# Lmnb2 – Lamin-B2, Mus musculus (entries 1 to 242 of 484)

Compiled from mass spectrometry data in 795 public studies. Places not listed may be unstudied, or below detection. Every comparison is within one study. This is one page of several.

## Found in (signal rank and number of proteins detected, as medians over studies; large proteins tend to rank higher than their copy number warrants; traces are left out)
- glomerular endothelial cells [rank 82 of 4000 (1 study)]
- dorsal root ganglion macrophages [rank 56 of 1900 (1 study)]
- naive CD4+ T cells [rank 84 of 3500 (4 studies, 33 to 380)]
- pancreatic epithelial cells [rank 120 of 5400 (1 study)]
- mesangial cells [rank 96 of 3500 (1 study)]
- forebrain [rank 150 of 7600 (1 study)]
- glomeruli [rank 180 of 9700 (1 study)]
- colon epithelium (Mus musculus with Citrobacter rodentium) [rank 140 of 6300 (1 study)]
- naive CD8+ T cells [rank 140 of 4700 (2 studies, 95 to 190)]
- bone marrow inflammatory monocytes [rank 180 of 6700 (1 study)]
- activated CD4+ T cells [rank 160 of 4600 (2 studies, 62 to 250)]
- liver sinusoidal endothelial cells [rank 190 of 6500 (1 study)]
- B cells [rank 190 of 6000 (3 studies, 120 to 970)]
- microglia [rank 190 of 6000 (9 studies, middle half 160 to 970)]
- cerebral microvessels [rank 130 of 2300 (1 study)]
- sublingual gland [rank 170 of 3900 (1 study)]
- intestinal crypts [rank 180 of 3800 (2 studies, 110 to 240)]
- peritoneal mast cells [rank 200 of 4700 (1 study)]
- spleen B cells [rank 230 of 5900 (2 studies, 140 to 330)]
- small mesenteric artery [rank 110 of 1100 (1 study)]
- heart endothelial cells [rank 100 of 820 (1 study)]
- lung endothelial cells [rank 110 of 900 (1 study)]
- alveolar type 2 cells [rank 240 of 3700 (1 study)]
- cortical GFP-negative cells [rank 250 of 3900 (2 studies, 220 to 270)]
- forebrain excitatory neurons [rank 270 of 4700 (1 study)]
- thalamus [rank 380 of 8800 (1 study)]
- femur [rank 250 of 3700 (2 studies, 150 to 360)]
- small intestine epithelium [rank 270 of 4200 (2 studies, 87 to 450)]
- T cells [rank 300 of 5100 (4 studies, 260 to 370)]
- kidney glomerulus [rank 400 of 8800 (1 study)]
- peritoneal exudate cells [rank 300 of 4700 (1 study)]
- diaphragm [rank 340 of 6100 (1 study)]
- blood basophils [rank 270 of 3700 (1 study)]
- dentate gyrus granule cell layer [rank 270 of 3700 (1 study)]
- lung neutrophils [rank 280 of 4000 (2 studies, 260 to 310)]
- Th2 cells [rank 380 of 7200 (2 studies, 320 to 440)]
- skeletal muscle endothelial cells [rank 130 of 810 (1 study)]
- thoracic aorta [rank 300 of 4400 (2 studies, 250 to 360)]
- submandibular gland [rank 290 of 3900 (1 study)]
- CD4+ T cells [rank 360 of 6100 (9 studies, middle half 350 to 1500)]
- brain endothelial cells [rank 260 of 3100 (7 studies, 29 to 810)]
- activated B cells [rank 430 of 7800 (2 studies, 350 to 510)]
- RAW264.7 cells [rank 340 of 4900 (5 studies, 110 to 1100)]
- hematopoietic stem cells [rank 190 of 1500 (3 studies, 110 to 210)]
- liver endothelial cells [rank 330 of 4100 (1 study)]
- mast cells [rank 420 of 6600 (1 study)]
- forearm bone [rank 420 of 6400 (1 study)]
- spleen [rank 430 of 6600 (11 studies, middle half 290 to 530)]
- podocytes [rank 390 of 5500 (2 studies, 97 to 690)]
- bone marrow neutrophils [rank 330 of 3700 (4 studies, 220 to 520)]
- pelvis [rank 420 of 6100 (1 study)]
- retina [rank 300 of 3000 (15 studies, middle half 160 to 440)]
- pluripotent stem cells [rank 460 of 7000 (1 study)]
- lung tumor [rank 390 of 5000 (2 studies, 190 to 580)]
- neural retina [rank 440 of 6200 (2 studies, 240 to 630)]
- muscle satellite cells [rank 300 of 2700 (1 study)]
- splenic red pulp macrophages [rank 470 of 6400 (1 study)]
- trachea [rank 220 of 1300 (1 study)]
- sperm [rank 400 of 4200 (3 studies, 300 to 820)]
- posterior presomitic mesoderm [rank 520 of 7400 (1 study)]
- mini-oocytes [rank 480 of 6000 (1 study)]
- Hoxb8-FL cells [rank 310 of 2600 (1 study)]
- muscle stem cells [rank 500 of 5900 (2 studies, 39 to 960)]
- hepatocytes [rank 480 of 5300 (4 studies, 250 to 730)]
- spleen T cells [rank 380 of 3300 (1 study)]
- anterior presomitic mesoderm [rank 580 of 7500 (1 study)]
- marginal zone B cells [rank 470 of 4900 (1 study)]
- splenic marginal zone B cells [rank 470 of 4900 (1 study)]
- somites [rank 580 of 7500 (1 study)]
- CGR8 cells [rank 530 of 6000 (1 study)]
- rod photoreceptors [rank 220 of 1100 (1 study)]
- synovial fluid cells [rank 390 of 3100 (1 study)]
- muscle [rank 420 of 3500 (2 studies, 410 to 430)]
- induced regulatory T cells [rank 440 of 3800 (1 study)]
- embryo head [rank 640 of 7400 (1 study)]
- cerebellum [rank 440 of 3500 (12 studies, middle half 350 to 760)]
- large intestine [rank 650 of 7300 (1 study)]
- intestinal epithelial cells [rank 650 of 7300 (1 study)]
- bone marrow monocytes [rank 500 of 4100 (1 study)]
- fibroblasts [rank 630 of 6400 (2 studies, 600 to 650)]
- lineage-negative bone marrow cells [rank 500 of 4000 (1 study)]
- gastric epithelial cells [rank 530 of 4400 (1 study)]
- colon tuft cells [rank 230 of 830 (1 study)]
- bone marrow pro/pre-B cells [rank 520 of 4200 (1 study)]
- cortical neurons (Mus musculus with West Nile virus) [rank 560 of 4800 (1 study)]
- circle of Willis [rank 510 of 4000 (1 study)]
- aorta [rank 490 of 3600 (5 studies, 460 to 890)]
- cochlea [rank 300 of 1300 (1 study)]
- liver-recruited macrophages [rank 560 of 4600 (1 study)]
- MH22a cells [rank 660 of 6300 (1 study)]
- colon crypt stem cells [rank 330 of 1600 (1 study)]
- preMegE bone marrow progenitors [rank 540 of 4200 (1 study)]
- lung [rank 600 of 5000 (21 studies, middle half 260 to 980)]
- cortical thymic epithelial cells [rank 460 of 2900 (1 study)]
- NSC-34 cells [rank 680 of 6300 (1 study)]
- cone photoreceptors [rank 290 of 1100 (1 study)]
- skin [rank 460 of 2700 (3 studies, 390 to 1300)]
- gonadal adipose tissue [rank 710 of 6400 (1 study)]
- blood progenitor cells [rank 810 of 8300 (1 study)]
- intestinal organoids [rank 600 of 4600 (3 studies, 580 to 1200)]
- spinal cord macrophages [rank 820 of 8400 (1 study)]
- mIMCD-3 cells [rank 640 of 5100 (2 studies, 500 to 780)]
- inhibitory forebrain neurons [rank 550 of 3800 (1 study)]
- colon absorptive progenitor cells [rank 370 of 1600 (1 study)]
- activated splenocytes [rank 650 of 5000 (1 study)]
- calvaria [rank 620 of 4600 (1 study)]
- colon enterocytes [rank 360 of 1500 (1 study)]
- subcutaneous white adipose tissue [rank 720 of 6100 (3 studies, 610 to 3300)]
- colon epithelial cells [rank 630 of 4700 (5 studies, 310 to 1600)]
- colon secretory progenitor cells [rank 310 of 1100 (1 study)]
- pancreatic beta cells [rank 480 of 2700 (2 studies, 63 to 900)]
- glomerulus [rank 600 of 4200 (5 studies, 280 to 1100)]
- pancreatic islets [rank 710 of 5700 (6 studies, 340 to 1200)]
- B16-F10 cells [rank 800 of 7400 (1 study)]
- reprogrammed hepatocytes [rank 580 of 3800 (1 study)]
- ovary [rank 790 of 6900 (2 studies, 440 to 1100)]
- cardiomyocytes [rank 720 of 5800 (2 studies, 600 to 850)]
- intestine [rank 740 of 6000 (4 studies, 240 to 930)]
- spinal cord stem cell cultures [rank 670 of 4900 (1 study)]
- cecal submucosal edema [rank 440 of 2100 (1 study)]
- hippocampal CA pyramidal cell layer [rank 590 of 3800 (1 study)]
- CD8+ T cells [rank 790 of 6500 (14 studies, middle half 520 to 1100)]
- neocortex [rank 700 of 5100 (1 study)]
- tendon [rank 540 of 3000 (2 studies, 370 to 700)]
- muscle-tendon junction [rank 580 of 3400 (1 study)]
- head [rank 760 of 5800 (1 study)]
- AML cells [rank 750 of 5600 (1 study)]
- neuroblastoma tumor [rank 920 of 8200 (2 studies, 920 to 930)]
- Paneth cells (Mus musculus with Salmonella enterica) [rank 690 of 4600 (1 study)]
- seminal vesicle [rank 240 of 560 (1 study)]
- pancreas [rank 890 of 7400 (2 studies, 310 to 1500)]
- peritoneal macrophages [rank 850 of 6800 (1 study)]
- splenic CD4+ T cells [rank 430 of 1700 (1 study)]
- colon (Mus musculus with Citrobacter rodentium) [rank 720 of 4700 (1 study)]
- IMG microglial cells [rank 930 of 7700 (2 studies, 840 to 1000)]
- epididymal white adipose tissue [rank 790 of 5500 (4 studies, 220 to 890)]
- cytotoxic T cells [rank 870 of 6600 (5 studies, 740 to 1600)]
- hematopoietic progenitor cells [rank 870 of 6600 (1 study)]
- intestinal crypt (Paneth cell-enriched) [rank 340 of 1000 (1 study)]
- distal colon [rank 840 of 6000 (1 study)]
- Paneth cells [rank 740 of 4600 (1 study)]
- olfactory bulb [rank 660 of 3600 (3 studies, 160 to 950)]
- LLC cells [rank 810 of 5500 (1 study)]
- brain [rank 780 of 5000 (41 studies, middle half 520 to 1100)]
- prefrontal cortex [rank 830 of 5600 (4 studies, 740 to 960)]
- nucleus pulposus [rank 730 of 4300 (1 study)]
- thymus [rank 1000 of 7900 (2 studies, 980 to 1000)]
- pancreatic cancer organoids [rank 800 of 5100 (1 study)]
- ventral tegmental area [rank 640 of 3200 (1 study)]
- proximal colon [rank 870 of 5900 (1 study)]
- lymph node T cells [rank 960 of 7000 (1 study)]
- cecum [rank 750 of 4200 (1 study)]
- bone marrow-derived macrophages [rank 820 of 5100 (11 studies, middle half 600 to 1000)]
- NIH-3T3 cells [rank 800 of 4900 (7 studies, 320 to 1300)]
- preCFU-E bone marrow progenitors [rank 770 of 4400 (1 study)]
- astrocytes [rank 960 of 6800 (2 studies, 120 to 1800)]
- cortical neurons [rank 850 of 5200 (8 studies, middle half 750 to 1300)]
- stomach [rank 1000 of 7700 (3 studies, 770 to 1100)]
- GT1-7 cells [rank 770 of 4200 (1 study)]
- B16 cells [rank 890 of 5600 (1 study)]
- abscess interface (Mus musculus with Staphylococcus aureus) [rank 570 of 2200 (1 study)]
- RAW264.7 cells (Mus musculus with Streptococcus suis) [rank 640 of 2800 (1 study)]
- Hoxb8-derived macrophages [rank 870 of 5100 (2 studies, 860 to 880)]
- kidney abscess (Mus musculus with Staphylococcus aureus) [rank 570 of 2100 (1 study)]
- kidney [rank 890 of 5100 (23 studies, middle half 720 to 1200)]
- back skin [rank 750 of 3600 (1 study)]
- C2C12 cells [rank 980 of 6100 (2 studies, 500 to 1500)]
- superior mesenteric artery [rank 630 of 2400 (1 study)]
- N9 microglia [rank 1000 of 6300 (1 study)]
- cerebral cortex [rank 860 of 4500 (15 studies, middle half 600 to 1400)]
- kidney medullary cells [rank 840 of 4200 (1 study)]
- primary myoblasts [rank 920 of 5000 (2 studies, 300 to 1500)]
- kidney tubules [rank 1000 of 6100 (2 studies, 900 to 1100)]
- natural killer cells [rank 880 of 4600 (2 studies, 510 to 1200)]
- hypothalamus [rank 820 of 3900 (9 studies, middle half 570 to 1000)]
- dorsal root ganglion [rank 1200 of 7900 (3 studies, 760 to 1200)]
- Neuro-2a cells [rank 950 of 5200 (4 studies, 340 to 1500)]
- neural progenitor cells [rank 640 of 2400 (3 studies, 260 to 1400)]
- cultured microglia [rank 1100 of 7000 (1 study)]
- tail tendon [rank 640 of 2300 (1 study)]
- preosteoclasts [rank 1000 of 5600 (1 study)]
- colon [rank 780 of 3300 (12 studies, middle half 600 to 950)]
- aortic root [rank 670 of 2400 (1 study)]
- visceral adipose tissue [rank 1100 of 6300 (2 studies, 260 to 1900)]
- pre-B cells [rank 750 of 3000 (2 studies, 410 to 1100)]
- type II pneumocytes [rank 550 of 1600 (1 study)]
- heart [rank 860 of 3900 (27 studies, middle half 590 to 1200)]
- brown adipose tissue [rank 900 of 4300 (11 studies, middle half 800 to 1300)]
- dendritic cells [rank 320 of 560 (1 study)]
- embryonic stem cells [rank 970 of 5000 (25 studies, middle half 630 to 1300)]
- osteoclasts [rank 810 of 3400 (1 study)]
- cortical cultures [rank 720 of 2700 (2 studies, 440 to 1000)]
- quadriceps muscle [rank 780 of 3100 (3 studies, 710 to 1000)]
- cardiac outflow tract [rank 1100 of 6200 (1 study)]
- subcutaneous adipose tissue [rank 1100 of 6200 (2 studies, 380 to 1800)]
- cortical cultures (Mus musculus with Human alphaherpesvirus 1) [rank 900 of 4100 (1 study)]
- hippocampus [rank 910 of 4100 (45 studies, middle half 690 to 1300)]
- colonic mucus [rank 550 of 1500 (1 study)]
- lung fibroblasts [rank 1200 of 7100 (1 study)]
- J774A.1 cells [rank 1100 of 5900 (1 study)]
- right atrium [rank 1100 of 5500 (2 studies, 980 to 1100)]
- cortical astrocytes [rank 1200 of 6500 (1 study)]
- alveolar macrophages [rank 930 of 4000 (1 study)]
- NCU10K cells [rank 880 of 3600 (1 study)]
- frontal cortex [rank 1100 of 5400 (2 studies, 790 to 1400)]
- Hepa 1-6 cells [rank 1200 of 6100 (2 studies, 140 to 2200)]
- immortalized bone marrow-derived macrophages [rank 1000 of 4400 (5 studies, 150 to 2700)]
- liver [rank 1100 of 4800 (83 studies, middle half 750 to 1500)]
- retinal progenitor cells [rank 1000 of 4700 (1 study)]
- hepatoma cells [rank 1400 of 8600 (1 study)]
- C2C12 myotubes [rank 930 of 3700 (4 studies, 68 to 2200)]
- embryonic cerebral cortex [rank 1200 of 6200 (2 studies, 460 to 2000)]
- left atrium [rank 1100 of 5300 (2 studies, 1000 to 1200)]
- intestinal villus [rank 500 of 1000 (1 study)]
- macrophages [rank 1200 of 5500 (2 studies, 900 to 1400)]
- MEF cells [rank 1100 of 5100 (1 study)]
- MIN6 cells [rank 1200 of 5600 (2 studies, 1000 to 1400)]
- motor cortex [rank 720 of 2100 (1 study)]
- ileum [rank 980 of 3800 (2 studies, 930 to 1000)]
- leukemia stem cells [rank 1200 of 6100 (2 studies, 500 to 2000)]
- brainstem [rank 1100 of 5000 (2 studies, 1000 to 1200)]
- skeletal muscle [rank 950 of 3500 (14 studies, middle half 660 to 1300)]
- gastruloids [rank 1100 of 5000 (1 study)]
- Purkinje cells [rank 830 of 2600 (1 study)]
- small intestine [rank 1300 of 6000 (2 studies, 890 to 1600)]
- ML-1 cells [rank 1400 of 7000 (1 study)]
- blood myeloid cells [rank 1300 of 6000 (1 study)]
- gonadal white adipocytes [rank 1500 of 7600 (1 study)]
- EpH4 cells [rank 710 of 1800 (1 study)]
- tibialis anterior muscle [rank 740 of 2000 (3 studies, 640 to 1100)]
- striatum [rank 1200 of 5400 (8 studies, middle half 960 to 1600)]
- jejunum [rank 1200 of 5400 (3 studies, 500 to 1200)]
- bone marrow [rank 1100 of 4400 (4 studies, 530 to 1500)]
- iKras PDAC cells [rank 1200 of 5100 (1 study)]
- kidney (Mus musculus with Mouse kidney parvovirus) [rank 770 of 2100 (1 study)]
- adipose tissue [rank 1400 of 6500 (1 study)]
- mammary tumor cells [rank 910 of 2800 (2 studies, 620 to 1200)]
- soleus muscle [rank 1100 of 4200 (7 studies, 660 to 1600)]
- dentate gyrus [rank 1100 of 3800 (2 studies, 790 to 1400)]
- heart left ventricle [rank 1000 of 3500 (6 studies, 320 to 1200)]
- forepaw [rank 1000 of 3500 (1 study)]
- paw skin [rank 1500 of 6900 (2 studies)]